# Casr, Extracellular calcium-sensing receptor, Mus musculus

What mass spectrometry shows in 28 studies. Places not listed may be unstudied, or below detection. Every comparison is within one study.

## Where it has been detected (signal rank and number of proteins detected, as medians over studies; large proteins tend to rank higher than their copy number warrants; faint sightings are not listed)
* pancreatic islets	no. 2400 of 7200 (4 studies, 1900 to 3000)
* kidney tubules	no. 2500 of 6100 (2 studies, 2400 to 2600)
* glomerulus	no. 2900 of 6100 (3 studies, 1400 to 3400)
* kidney	no. 2800 of 5200 (15 studies, middle half 1800 to 2900)
* tenocytes	no. 3400 of 6200 (1 study)
* liver	no. 4800 of 8100 (2 studies, 3500 to 6200)
* brain	no. 5500 of 8300 (2 studies, 4200 to 6800)
* kidney glomerulus	no. 5800 of 8800 (1 study)

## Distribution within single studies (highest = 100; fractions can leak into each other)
* kidney 100
* kidney 100, liver 40, brain 33

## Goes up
* 4 weeks vs 1 week of age [kidney of C57BL/6J mice]: 1.5× (n=10)

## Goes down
* Tmed6 knockdown vs control [mouse MIN6 pancreatic beta-cells]: 1.8× (n=4)

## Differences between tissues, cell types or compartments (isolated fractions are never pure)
* kidney vs brain [Mus musculus]: 3× higher (n=2)
* lung vs kidney [Mus musculus]: quantified only in kidney (n=3)